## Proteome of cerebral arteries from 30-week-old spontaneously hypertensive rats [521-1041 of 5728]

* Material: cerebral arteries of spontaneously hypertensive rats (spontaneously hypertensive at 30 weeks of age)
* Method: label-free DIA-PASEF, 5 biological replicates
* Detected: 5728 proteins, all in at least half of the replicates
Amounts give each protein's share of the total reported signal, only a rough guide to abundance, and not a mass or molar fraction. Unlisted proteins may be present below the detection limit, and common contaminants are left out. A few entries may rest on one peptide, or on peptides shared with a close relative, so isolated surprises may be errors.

521. Sfpq | 0.038%
522. Crk, Adapter molecule crk | 0.038%
523. Ugp2 | 0.038%
524. Apoe, Apolipoprotein E | 0.038%
525. Gstm7, Glutathione S-transferase Mu 7 | 0.038%
526. G3bp1 | 0.038%
527. Ddx3y | 0.038%
528. Mlec, Malectin | 0.038%
529. H1-0, Histone H1.0 | 0.038%
530. Psmd1, 26S proteasome non-ATPase regulatory subunit 1 | 0.038%
531. Rab33b | 0.038%
532. Cct4, T-complex protein 1 subunit delta | 0.038%
533. Ptgds, Prostaglandin-H2 D-isomerase | 0.038%
534. Fh, Fumarate hydratase, mitochondrial | 0.037%
535. Pecam1, Platelet endothelial cell adhesion molecule | 0.037%
536. Psmd3 | 0.037%
537. Ckm, Creatine kinase M-type | 0.037%
538. Sh3bgrl1 | 0.037%
539. Ociad1, OCIA domain-containing protein 1 | 0.037%
540. AABR07044388.2, Tenascin XB | 0.037%
541. Fmo1, Flavin-containing monooxygenase 1 | 0.037%
542. Copb1, Coatomer subunit beta | 0.037%
543. Hnrnph3 | 0.037%
544. Timm10, Mitochondrial import inner membrane translocase subunit Tim10 | 0.037%
545. Rcn3, Reticulocalbin-3 | 0.037%
546. Acsl1, Long-chain-fatty-acid--CoA ligase 1 | 0.037%
547. Plpbp | 0.037%
548. Mapk15, Mitogen-activated protein kinase 15 | 0.037%
549. Sccpdh, Saccharopine dehydrogenase-like oxidoreductase | 0.037%
550. Synj2bp, Synaptojanin-2-binding protein | 0.037%
551. Stat1 | 0.037%
552. Vasp | 0.037%
553. Cct7 | 0.037%
554. Erp44 | 0.037%
555. Aspa, Aspartoacylase | 0.037%
556. Arpc1b, Actin-related protein 2/3 complex subunit 1B | 0.037%
557. Cnn2 | 0.036%
558. Ywhab, 14-3-3 protein beta/alpha | 0.036%
559. Ubr3 | 0.036%
560. Dbi, Acyl-CoA-binding protein | 0.036%
561. Gnao1, Guanine nucleotide-binding protein G(o) subunit alpha | 0.036%
562. Nhlrc2 | 0.036%
563. Lamc1 | 0.036%
564. ENSRNOG00000065195 | 0.036%
565. Ndufv3, NADH dehydrogenase [ubiquinone] flavoprotein 3, mitochondrial | 0.036%
566. Rars1, Arginine--tRNA ligase, cytoplasmic | 0.036%
567. Npepps | 0.036%
568. Pde3a, cGMP-inhibited 3',5'-cyclic phosphodiesterase 3A | 0.036%
569. Mul1 | 0.036%
570. Taldo1, Transaldolase | 0.036%
571. Gng11, Guanine nucleotide-binding protein G(I)/G(S)/G(O) subunit gamma-11 | 0.036%
572. Thy1, Thy-1 membrane glycoprotein | 0.036%
573. Rnf133, E3 ubiquitin-protein ligase RNF133 | 0.036%
574. Tmsb10, Thymosin beta-10 | 0.036%
575. Nipsnap2 | 0.036%
576. Nt5c2, Cytosolic purine 5'-nucleotidase | 0.036%
577. Lmnb2 | 0.035%
578. RT1-A1 | 0.035%
579. Pitpna, Phosphatidylinositol transfer protein alpha isoform | 0.035%
580. Otub1, Ubiquitin thioesterase OTUB1 | 0.035%
581. Plxnb2 | 0.035%
582. Niban1, Protein Niban 1 | 0.035%
583. Dctn1, Dynactin subunit 1 | 0.035%
584. Sdc2, Syndecan-2 | 0.035%
585. Dbt | 0.035%
586. Pcyox1, Prenylcysteine oxidase 1 | 0.035%
587. Ndufb8 | 0.035%
588. Septin8, Septin-8 | 0.035%
589. Rbbp9, Serine hydrolase RBBP9 | 0.035%
590. Cask, Peripheral plasma membrane protein CASK | 0.035%
591. Por, NADPH--cytochrome P450 reductase | 0.035%
592. Lrpprc, Leucine-rich PPR motif-containing protein, mitochondrial | 0.035%
593. Efhd1 | 0.035%
594. Txndc12, Thioredoxin domain-containing protein 12 | 0.035%
595. Rock1, Rho-associated protein kinase 1 | 0.035%
596. Eif4a2, Eukaryotic initiation factor 4A-II | 0.035%
597. Coro1b, Coronin-1B | 0.034%
598. Rrbp1 | 0.034%
599. Pex14, Peroxisomal membrane protein PEX14 | 0.034%
600. Hspa2, Heat shock-related 70 kDa protein 2 | 0.034%
601. Reep6, Receptor expression-enhancing protein 6 | 0.034%
602. Dusp3 | 0.034%
603. Dlst, Dihydrolipoyllysine-residue succinyltransferase component of 2-oxoglutarate dehydrogenase complex, mitochondrial | 0.034%
604. Hars1 | 0.034%
605. Rps3a, Small ribosomal subunit protein eS1 | 0.034%
606. Pgghg | 0.034%
607. Sorbs3 | 0.034%
608. Tardbp | 0.034%
609. Blvrb | 0.034%
610. Snd1, Staphylococcal nuclease domain-containing protein 1 | 0.034%
611. Sparcl1, SPARC-like protein 1 | 0.034%
612. Suclg2 | 0.034%
613. Septin2, Septin-2 | 0.034%
614. Sntb2 | 0.034%
615. Pea15, Astrocytic phosphoprotein PEA-15 | 0.034%
616. Podxl, Podocalyxin | 0.033%
617. Dnaja2, DnaJ homolog subfamily A member 2 | 0.033%
618. Inpp5a, Inositol polyphosphate-5-phosphatase A | 0.033%
619. Eprs1 | 0.033%
620. Enah | 0.033%
621. Snx3, Sorting nexin-3 | 0.033%
622. Ogn | 0.033%
623. H1-5, Histone H1.5 | 0.033%
624. Fam162a, Protein FAM162A | 0.033%
625. Arhgap1 | 0.033%
626. Pitpnb, Phosphatidylinositol transfer protein beta isoform | 0.033%
627. Akr7a2, Aflatoxin B1 aldehyde reductase member 2 | 0.033%
628. Sardh, Sarcosine dehydrogenase, mitochondrial | 0.033%
629. Atox1, Copper transport protein ATOX1 | 0.033%
630. S100b, Protein S100-B | 0.033%
631. Cryaa, Alpha-crystallin A chain | 0.033%
632. Ap2m1, AP-2 complex subunit mu | 0.033%
633. Ppp1r12a, Protein phosphatase 1 regulatory subunit 12A | 0.033%
634. Ahcy, Adenosylhomocysteinase | 0.033%
635. Gclc, Glutamate--cysteine ligase catalytic subunit | 0.033%
636. Srsf1 | 0.033%
637. Ndufs6l1 | 0.033%
638. Ndufs4, NADH dehydrogenase [ubiquinone] iron-sulfur protein 4, mitochondrial | 0.033%
639. Spcs1 | 0.032%
640. Dpp7, Dipeptidyl peptidase 2 | 0.032%
641. Ube4b | 0.032%
642. Plcd1, 1-phosphatidylinositol 4,5-bisphosphate phosphodiesterase delta-1 | 0.032%
643. Myh9, Myosin-9 | 0.032%
644. Map1b, Microtubule-associated protein 1B | 0.032%
645. Stxbp1, Syntaxin-binding protein 1 | 0.032%
646. Esyt2 | 0.032%
647. Hspe1, 10 kDa heat shock protein, mitochondrial | 0.032%
648. Dmd, Dystrophin | 0.032%
649. Sh3glb1, Endophilin-B1 | 0.032%
650. Abracl | 0.032%
651. Itpr1, Inositol 1,4,5-trisphosphate-gated calcium channel ITPR1 | 0.032%
652. Rcn2, Reticulocalbin-2 | 0.032%
653. Cltb, Clathrin light chain B | 0.031%
654. Purb, Transcriptional regulator protein Pur-beta | 0.031%
655. Dmpk | 0.031%
656. Fis1, Mitochondrial fission 1 protein | 0.031%
657. Myof | 0.031%
658. Col1a1, Collagen alpha-1(I) chain | 0.031%
659. Lama4 | 0.031%
660. Alpl, Alkaline phosphatase, tissue-nonspecific isozyme | 0.031%
661. Flnc, Filamin-C | 0.031%
662. Psip1, PC4 and SFRS1-interacting protein | 0.031%
663. Cox6b1, Cytochrome c oxidase subunit 6B1 | 0.031%
664. Lama5 | 0.031%
665. Alg2 | 0.031%
666. Atp1a3, Sodium/potassium-transporting ATPase subunit alpha-3 | 0.031%
667. Cgnl1 | 0.031%
668. Aip, AH receptor-interacting protein | 0.031%
669. Ndufv2, NADH dehydrogenase [ubiquinone] flavoprotein 2, mitochondrial | 0.031%
670. Pdap1, 28 kDa heat- and acid-stable phosphoprotein | 0.031%
671. Bckdha, 2-oxoisovalerate dehydrogenase subunit alpha, mitochondrial | 0.031%
672. Mrc2, C-type mannose receptor 2 | 0.031%
673. Copg1, Coatomer subunit gamma-1 | 0.03%
674. Pfas | 0.03%
675. Naxd, ATP-dependent (S)-NAD(P)H-hydrate dehydratase | 0.03%
676. Fdps, Farnesyl pyrophosphate synthase | 0.03%
677. Ednra, Endothelin-1 receptor | 0.03%
678. Fgg, Fibrinogen gamma chain | 0.03%
679. Atp5mg, ATP synthase F(0) complex subunit g, mitochondrial | 0.03%
680. Nampt, Nicotinamide phosphoribosyltransferase | 0.03%
681. Slc1a3, Excitatory amino acid transporter 1 | 0.03%
682. Serpinb6a | 0.03%
683. Psmd2, 26S proteasome non-ATPase regulatory subunit 2 | 0.03%
684. Cfl2 | 0.03%
685. Septin9, Septin-9 | 0.03%
686. Emc3, ER membrane protein complex subunit 3 | 0.03%
687. Hnrnpab | 0.03%
688. Hspb6, Heat shock protein beta-6 | 0.03%
689. Cox7b, Cytochrome c oxidase subunit 7B, mitochondrial | 0.03%
690. Tubb2a, Tubulin beta-2A chain | 0.03%
691. Aldh1a2, Retinal dehydrogenase 2 | 0.03%
692. Pdcd6ip, Programmed cell death 6-interacting protein | 0.03%
693. Papss1 | 0.03%
694. Ndrg2, Protein NDRG2 | 0.03%
695. Tsn | 0.029%
696. Eml2, Echinoderm microtubule-associated protein-like 2 | 0.029%
697. Tmed2, Transmembrane emp24 domain-containing protein 2 | 0.029%
698. Fbln1 | 0.029%
699. Ppp1r12b | 0.029%
700. Clint1 | 0.029%
701. Hnrnpl, Heterogeneous nuclear ribonucleoprotein L | 0.029%
702. Capza2, F-actin-capping protein subunit alpha-2 | 0.029%
703. Psmd7 | 0.029%
704. Mprip, Myosin phosphatase Rho-interacting protein | 0.029%
705. Mars1 | 0.029%
706. Rab12, Ras-related protein Rab-12 | 0.029%
707. Dnajb4 | 0.029%
708. Rpl5, Large ribosomal subunit protein uL18 | 0.029%
709. Nme3 | 0.029%
710. Vwa1, von Willebrand factor A domain-containing protein 1 | 0.029%
711. Prph, Peripherin | 0.029%
712. Cnpy2 | 0.029%
713. Atp2b4, Plasma membrane calcium-transporting ATPase 4 | 0.029%
714. Cct3, T-complex protein 1 subunit gamma | 0.029%
715. Rps6, Small ribosomal subunit protein eS6 | 0.029%
716. Alyref | 0.029%
717. Fbxw8, F-box/WD repeat-containing protein 8 | 0.029%
718. Ecpas | 0.028%
719. Armc1 | 0.028%
720. Apmap, Adipocyte plasma membrane-associated protein | 0.028%
721. Vars1, Valine--tRNA ligase | 0.028%
722. Ndufa9, NADH dehydrogenase [ubiquinone] 1 alpha subcomplex subunit 9, mitochondrial | 0.028%
723. Pcbd2 | 0.028%
724. Smdt1 | 0.028%
725. Blvra, Biliverdin reductase A | 0.028%
726. Tbca, Tubulin-specific chaperone A | 0.028%
727. Ppt1, Palmitoyl-protein thioesterase 1 | 0.028%
728. Ciao2b | 0.028%
729. Sdhc | 0.028%
730. Pura, Transcriptional activator protein Pur-alpha | 0.028%
731. Arpc1a, Actin-related protein 2/3 complex subunit 1A | 0.028%
732. Eif3i, Eukaryotic translation initiation factor 3 subunit I | 0.028%
733. Ranbp1 | 0.028%
734. Psmc5, 26S proteasome regulatory subunit 8 | 0.028%
735. Tmem43, Transmembrane protein 43 | 0.028%
736. Cisd3 | 0.028%
737. Eif3g, Eukaryotic translation initiation factor 3 subunit G | 0.028%
738. Slc1a2, Excitatory amino acid transporter 2 | 0.028%
739. Npepl1 | 0.028%
740. Xpnpep1, Xaa-Pro aminopeptidase 1 | 0.028%
741. Pdgfrb, Platelet-derived growth factor receptor beta | 0.028%
742. Lamp1, Lysosome-associated membrane glycoprotein 1 | 0.027%
743. Ndufa12 | 0.027%
744. Lonp1, Lon protease homolog, mitochondrial | 0.027%
745. Rdh11 | 0.027%
746. Epb41l2 | 0.027%
747. Rab6a, Ras-related protein Rab-6A | 0.027%
748. Mapk3, Mitogen-activated protein kinase 3 | 0.027%
749. Mgp, Matrix Gla protein | 0.027%
750. Wars1, Tryptophan--tRNA ligase, cytoplasmic | 0.027%
751. Sh3bgrl3, SH3 domain-binding glutamic acid-rich-like protein 3 | 0.027%
752. Nptn, Neuroplastin | 0.027%
753. Kpnb1, Importin subunit beta-1 | 0.027%
754. Capns1, Calpain small subunit 1 | 0.027%
755. Atp6v1a | 0.027%
756. Tgm2, Protein-glutamine gamma-glutamyltransferase 2 | 0.027%
757. Myo1c, Unconventional myosin-Ic | 0.027%
758. Rnpep, Aminopeptidase B | 0.027%
759. Tuba1c, Tubulin alpha-1C chain | 0.027%
760. Ewsr1 | 0.027%
761. Ndufs7 | 0.027%
762. Aqp1, Aquaporin-1 | 0.027%
763. Nsf, Vesicle-fusing ATPase | 0.027%
764. Ctsa | 0.027%
765. Tmed5, Transmembrane emp24 domain-containing protein 5 | 0.027%
766. Nt5dc2, 5'-nucleotidase domain-containing protein 2 | 0.027%
767. Gnai1, Guanine nucleotide-binding protein G(i) subunit alpha-1 | 0.027%
768. Rpl4, Large ribosomal subunit protein uL4 | 0.027%
769. Ank2 | 0.027%
770. Acss1 | 0.027%
771. Cars2 | 0.027%
772. Scrn1, Secernin-1 | 0.027%
773. Vps35 | 0.027%
774. Rtcb, RNA-splicing ligase RtcB homolog | 0.027%
775. Cracr2a | 0.027%
776. Tns2 | 0.027%
777. Rerg | 0.027%
778. Tf, Serotransferrin | 0.027%
779. Ethe1 | 0.026%
780. Eif3a, Eukaryotic translation initiation factor 3 subunit A | 0.026%
781. Enpp1, Ectonucleotide pyrophosphatase/phosphodiesterase family member 1 | 0.026%
782. Parp1, Poly [ADP-ribose] polymerase 1 | 0.026%
783. Atic, Bifunctional purine biosynthesis protein ATIC | 0.026%
784. Hnrnpd, Heterogeneous nuclear ribonucleoprotein D0 | 0.026%
785. Gnaq, Guanine nucleotide-binding protein G(q) subunit alpha | 0.026%
786. Gstt3 | 0.026%
787. Ttyh1, Protein tweety homolog 1 | 0.026%
788. Hnrnph2, Heterogeneous nuclear ribonucleoprotein H2 | 0.026%
789. Dysf | 0.026%
790. Prkaca, cAMP-dependent protein kinase catalytic subunit alpha | 0.026%
791. Slc13a3, Na(+)/dicarboxylate cotransporter 3 | 0.026%
792. Pon2, Serum paraoxonase/arylesterase 2 | 0.026%
793. Sorbs1, Sorbin and SH3 domain-containing protein 1 | 0.026%
794. Cops5 | 0.026%
795. Hagh, Hydroxyacylglutathione hydrolase, mitochondrial | 0.026%
796. Atp6v1e1, V-type proton ATPase subunit E 1 | 0.026%
797. Iars2 | 0.026%
798. Hkdc1 | 0.026%, detected in 4 of 5
799. Hnrnph1, Heterogeneous nuclear ribonucleoprotein H | 0.026%
800. Rab35, Ras-related protein Rab-35 | 0.026%
801. Efhd2, EF-hand domain-containing protein D2 | 0.026%
802. Poglut3, Protein O-glucosyltransferase 3 | 0.026%
803. Itga3 | 0.026%
804. Gnb1, Guanine nucleotide-binding protein G(I)/G(S)/G(T) subunit beta-1 | 0.026%
805. Rexo2, Oligoribonuclease, mitochondrial | 0.026%
806. Clic1, Chloride intracellular channel protein 1 | 0.026%
807. Agap1 | 0.026%
808. Lsm4 | 0.026%
809. Cpt2, Carnitine O-palmitoyltransferase 2, mitochondrial | 0.026%
810. Rab21, Ras-related protein Rab-21 | 0.026%
811. Gna13, Guanine nucleotide-binding protein subunit alpha-13 | 0.026%
812. Abhd12, Lysophosphatidylserine lipase ABHD12 | 0.026%
813. Copz1 | 0.025%
814. Trim28, Transcription intermediary factor 1-beta | 0.025%
815. Gnb2, Guanine nucleotide-binding protein G(I)/G(S)/G(T) subunit beta-2 | 0.025%
816. Abcb1a | 0.025%
817. Gsto1, Glutathione S-transferase omega-1 | 0.025%
818. Napa, Alpha-soluble NSF attachment protein | 0.025%
819. Stt3b | 0.025%
820. Add3, Gamma-adducin | 0.025%
821. Coq9, Ubiquinone biosynthesis protein COQ9, mitochondrial | 0.025%
822. Aldoc, Fructose-bisphosphate aldolase C | 0.025%
823. Nlrx1, NLR family member X1 | 0.025%
824. Gars1, Glycine--tRNA ligase | 0.025%
825. Ywhah, 14-3-3 protein eta | 0.025%
826. Pafah1b2, Platelet-activating factor acetylhydrolase IB subunit alpha2 | 0.025%
827. Pfkm, ATP-dependent 6-phosphofructokinase, muscle type | 0.025%
828. Mtx1 | 0.025%
829. Nos1, Nitric oxide synthase 1 | 0.025%
830. Ptn, Pleiotrophin | 0.025%
831. Sec61a1, Protein transport protein Sec61 subunit alpha isoform 1 | 0.025%
832. Lum, Lumican | 0.025%
833. Srsf5, Serine/arginine-rich splicing factor 5 | 0.025%
834. Hsd17b11, Estradiol 17-beta-dehydrogenase 11 | 0.025%
835. Psmd13, 26S proteasome non-ATPase regulatory subunit 13 | 0.025%
836. Ddx39b, Spliceosome RNA helicase Ddx39b | 0.025%
837. Rbp1, Retinol-binding protein 1 | 0.025%
838. Fkbp1a, Peptidyl-prolyl cis-trans isomerase FKBP1A | 0.025%
839. Syne2 | 0.025%
840. Col6a1 | 0.025%
841. Septin5, Septin-5 | 0.025%
842. Abi1, Abl interactor 1 | 0.025%
843. Psmb4, Proteasome subunit beta type-4 | 0.025%
844. Acss3, Acyl-CoA synthetase short-chain family member 3, mitochondrial | 0.025%
845. Gnai3, Guanine nucleotide-binding protein G(i) subunit alpha-3 | 0.025%
846. Ccdc47, PAT complex subunit CCDC47 | 0.025%
847. Nipsnap1 | 0.025%
848. Uqcr10 | 0.025%
849. Ddx5 | 0.025%
850. Nedd8, Ubiquitin-like protein NEDD8 | 0.025%
851. Dglucy | 0.025%
852. Ncald, Neurocalcin-delta | 0.025%
853. Vcam1, Vascular cell adhesion protein 1 | 0.025%
854. Cst3, Cystatin-C | 0.024%
855. Uba1, Ubiquitin-like modifier-activating enzyme 1 | 0.024%
856. Mettl7a | 0.024%
857. Uba2 | 0.024%
858. Ero1b | 0.024%
859. mt-Nd3 | 0.024%
860. Sun2 | 0.024%
861. Acadm, Medium-chain specific acyl-CoA dehydrogenase, mitochondrial | 0.024%
862. Col14a1 | 0.024%
863. Serpinc1 | 0.024%
864. Eif4g2 | 0.024%
865. Aga, N(4)-(Beta-N-acetylglucosaminyl)-L-asparaginase | 0.024%
866. Sec31a, Protein transport protein Sec31A | 0.024%
867. Ro60 | 0.024%
868. Txnl1, Thioredoxin-like protein 1 | 0.024%
869. Lgalsl | 0.024%
870. Nucb2, Nucleobindin-2 | 0.024%
871. Mpc1, Mitochondrial pyruvate carrier 1 | 0.024%
872. Ddx17 | 0.024%
873. Hint2 | 0.024%
874. Rbx1 | 0.024%
875. Mycl | 0.024%
876. Map3k20 | 0.024%
877. Sucla2 | 0.024%
878. Ubr4, E3 ubiquitin-protein ligase UBR4 | 0.024%
879. Ndufa10l1 | 0.024%
880. Arsb, Arylsulfatase B | 0.024%
881. Arfip1, Arfaptin-1 | 0.024%
882. P2rx1, P2X purinoceptor 1 | 0.024%
883. Asah1, Acid ceramidase | 0.024%
884. Clta, Clathrin light chain A | 0.024%
885. Tubb4a | 0.024%
886. Gstm5, Glutathione S-transferase Mu 5 | 0.024%
887. Map1lc3a, Microtubule-associated protein 1 light chain 3 alpha | 0.024%
888. Pitrm1 | 0.024%
889. Igf2r | 0.024%
890. Appl1 | 0.024%
891. Hibch, 3-hydroxyisobutyryl-CoA hydrolase, mitochondrial | 0.024%
892. Mccc2, Methylcrotonoyl-CoA carboxylase beta chain, mitochondrial | 0.024%
893. Grb2, Growth factor receptor-bound protein 2 | 0.024%
894. Mustn1, Musculoskeletal embryonic nuclear protein 1 | 0.024%
895. Uchl1, Ubiquitin carboxyl-terminal hydrolase isozyme L1 | 0.023%
896. Nono, Non-POU domain-containing octamer-binding protein | 0.023%
897. Cygb, Cytoglobin | 0.023%
898. Ctsz, Cathepsin Z | 0.023%
899. Cpne1, Copine-1 | 0.023%
900. Hebp1 | 0.023%
901. Slc25a24 | 0.023%
902. Ces2g | 0.023%
903. Dock4 | 0.023%
904. Coasy | 0.023%
905. Dnm2, Dynamin-2 | 0.023%
906. Rhoc | 0.023%
907. Rab39a | 0.023%
908. Galt, Galactose-1-phosphate uridylyltransferase | 0.023%
909. Ctnnd1 | 0.023%
910. Ncl, Nucleolin | 0.023%
911. Capza1, F-actin-capping protein subunit alpha-1 | 0.023%
912. Cotl1, Coactosin-like protein | 0.023%
913. Lclat1 | 0.023%
914. Arpc5, Actin-related protein 2/3 complex subunit 5 | 0.023%
915. Tent5a | 0.023%
916. Caprin1, Caprin-1 | 0.023%
917. Mapre1, Microtubule-associated protein RP/EB family member 1 | 0.023%
918. Ddah2, Putative hydrolase DDAH2 | 0.023%
919. Cops2, COP9 signalosome complex subunit 2 | 0.023%
920. Slc6a9, Sodium- and chloride-dependent glycine transporter 1 | 0.023%
921. Prkar2a, cAMP-dependent protein kinase type II-alpha regulatory subunit | 0.023%
922. Ran, GTP-binding nuclear protein Ran | 0.023%
923. Map2k1, Dual specificity mitogen-activated protein kinase kinase 1 | 0.023%
924. Rab14, Ras-related protein Rab-14 | 0.023%
925. Chchd3 | 0.023%
926. Cd200, OX-2 membrane glycoprotein | 0.023%
927. Cdipt, CDP-diacylglycerol--inositol 3-phosphatidyltransferase | 0.023%
928. Plscr3, Phospholipid scramblase 3 | 0.023%
929. Cand1, Cullin-associated NEDD8-dissociated protein 1 | 0.023%
930. Syn2, Synapsin-2 | 0.023%
931. Asph | 0.023%
932. Degs1, Sphingolipid delta(4)-desaturase DES1 | 0.022%
933. Dynll2, Dynein light chain 2, cytoplasmic | 0.022%
934. Iars1 | 0.022%
935. Agrn, Agrin | 0.022%
936. Eif4h, Eukaryotic translation initiation factor 4H | 0.022%
937. Atp5if1, ATPase inhibitor, mitochondrial | 0.022%
938. Prkca, Protein kinase C alpha type | 0.022%
939. Ctnnbl1, Beta-catenin-like protein 1 | 0.022%
940. Emd, Emerin | 0.022%
941. Ssr1, Translocon-associated protein subunit alpha | 0.022%
942. Acad9, Complex I assembly factor ACAD9, mitochondrial | 0.022%
943. Zbtb8os | 0.022%
944. Mcu | 0.022%
945. Kars1, Lysine--tRNA ligase | 0.022%
946. Tpp2, Tripeptidyl-peptidase 2 | 0.022%
947. Dync1li1, Cytoplasmic dynein 1 light intermediate chain 1 | 0.022%
948. Tubb3, Tubulin beta-3 chain | 0.022%
949. Sec22b, Vesicle-trafficking protein SEC22b | 0.022%
950. Reep5, Receptor expression-enhancing protein 5 | 0.022%
951. Samm50, Sorting and assembly machinery component 50 homolog | 0.022%
952. Thbs1 | 0.022%
953. Hrc | 0.022%
954. Nefl, Neurofilament light polypeptide | 0.022%
955. Dapk3, Death-associated protein kinase 3 | 0.022%
956. Tst, Thiosulfate sulfurtransferase | 0.022%
957. Metap2, Methionine aminopeptidase 2 | 0.022%
958. Pdgfra, Platelet-derived growth factor receptor alpha | 0.022%
959. Tcerg1 | 0.022%
960. Mrps36 | 0.022%
961. Zmpste24 | 0.022%
962. Arpc5l, Actin-related protein 2/3 complex subunit 5-like protein | 0.022%
963. Ca1, Carbonic anhydrase 1 | 0.022%
964. Sntb1 | 0.022%
965. Ap2s1, AP-2 complex subunit sigma | 0.022%
966. Ppp1cb, Serine/threonine-protein phosphatase PP1-beta catalytic subunit | 0.022%
967. Rhog | 0.021%
968. Cox7a2l | 0.021%
969. Ptgr3 | 0.021%
970. Pfkp, ATP-dependent 6-phosphofructokinase, platelet type | 0.021%
971. Chmp2a | 0.021%
972. Ap2a2, AP-2 complex subunit alpha-2 | 0.021%
973. Rtraf | 0.021%
974. Pnp, Purine nucleoside phosphorylase | 0.021%
975. Ckmt1, Creatine kinase U-type, mitochondrial | 0.021%
976. Erap1, Endoplasmic reticulum aminopeptidase 1 | 0.021%
977. Napg | 0.021%
978. Stim1, Stromal interaction molecule 1 | 0.021%
979. Ctnnb1, Catenin beta-1 | 0.021%
980. Tbc1d1 | 0.021%
981. Khsrp, Far upstream element-binding protein 2 | 0.021%
982. Sun1 | 0.021%
983. Tmod3 | 0.021%
984. Nckap1, Nck-associated protein 1 | 0.021%
985. Nudc, Nuclear migration protein nudC | 0.021%
986. Uso1, General vesicular transport factor p115 | 0.021%
987. Rpl11, Large ribosomal subunit protein uL5 | 0.021%
988. Pals2 | 0.021%
989. Col15a1 | 0.021%
990. Ubl4a, Ubiquitin-like protein 4A | 0.021%
991. Emc7 | 0.021%
992. Ctnna1 | 0.021%
993. Kif5b, Kinesin-1 heavy chain | 0.021%
994. Yars1, Tyrosine--tRNA ligase, cytoplasmic | 0.021%
995. Gcdh | 0.021%
996. Tm9sf2, Transmembrane 9 superfamily member 2 | 0.021%
997. Copa | 0.021%
998. Ist1, IST1 homolog | 0.021%
999. Dad1, Dolichyl-diphosphooligosaccharide--protein glycosyltransferase subunit DAD1 | 0.021%
1000. Cxadr, Coxsackievirus and adenovirus receptor homolog | 0.021%
1001. Npc2 | 0.021%
1002. ENSRNOG00000065234 | 0.021%
1003. Coq6, Ubiquinone biosynthesis monooxygenase COQ6, mitochondrial | 0.021%
1004. Ptpn9, Tyrosine-protein phosphatase non-receptor type 9 | 0.021%
1005. Ggt5, Glutathione hydrolase 5 proenzyme | 0.021%
1006. Timm50 | 0.02%
1007. Arl3, ADP-ribosylation factor-like protein 3 | 0.02%
1008. Naxe, NAD(P)H-hydrate epimerase | 0.02%
1009. Cmpk1, UMP-CMP kinase | 0.02%
1010. Huwe1, E3 ubiquitin-protein ligase HUWE1 | 0.02%
1011. Ppp1r1a, Protein phosphatase 1 regulatory subunit 1A | 0.02%
1012. Eif2s2 | 0.02%
1013. Pacs1, Phosphofurin acidic cluster sorting protein 1 | 0.02%
1014. Psmc2, 26S proteasome regulatory subunit 7 | 0.02%
1015. Jph2, Junctophilin-2 | 0.02%
1016. U2af2 | 0.02%
1017. Ezr, Ezrin | 0.02%
1018. Snrnp70 | 0.02%
1019. Map4, Microtubule-associated protein 4 | 0.02%
1020. Chd4 | 0.02%
1021. Anpep, Aminopeptidase N | 0.02%
1022. Iah1, Isoamyl acetate-hydrolyzing esterase 1 homolog | 0.02%
1023. Nebl | 0.02%
1024. Ebpl | 0.02%
1025. Vps4b | 0.02%
1026. Pcmt1, Protein-L-isoaspartate(D-aspartate) O-methyltransferase | 0.02%
1027. Rftn1 | 0.02%
1028. Crtap | 0.02%
1029. Glg1, Golgi apparatus protein 1 | 0.02%
1030. Sec13, Protein SEC13 homolog | 0.02%
1031. Ppm1a, Protein phosphatase 1A | 0.02%
1032. Atp6v0a1, V-type proton ATPase 116 kDa subunit a 1 | 0.02%
1033. Rpsa, Small ribosomal subunit protein uS2 | 0.02%
1034. Lsmem1 | 0.02%
1035. Rab10, Ras-related protein Rab-10 | 0.02%
1036. Psmc1, 26S proteasome regulatory subunit 4 | 0.02%
1037. Col6a2 | 0.02%
1038. Hdgfl3, Hepatoma-derived growth factor-related protein 3 | 0.02%
1039. Mccc1, Methylcrotonoyl-CoA carboxylase subunit alpha, mitochondrial | 0.02%
1040. Ppfibp1 | 0.02%
1041. Lrpap1, Alpha-2-macroglobulin receptor-associated protein | 0.02%